Small ribosomal subunit protein uS2 (rpsB), Yersinia pestis

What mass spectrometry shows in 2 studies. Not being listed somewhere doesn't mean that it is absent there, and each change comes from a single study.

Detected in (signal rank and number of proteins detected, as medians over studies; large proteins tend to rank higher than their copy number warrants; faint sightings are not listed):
cultured cells	#34 of 1600 (1 study)
flea proventriculus (Yersinia pestis with Xenopsylla cheopis)	#90 of 1300 (1 study)

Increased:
hdfR deletion vs wild type, grown at 37 °C [Yersinia pestis KIM10+ grown in LB broth at 37 °C to mid-exponential phase]: 1.5-fold (n=5)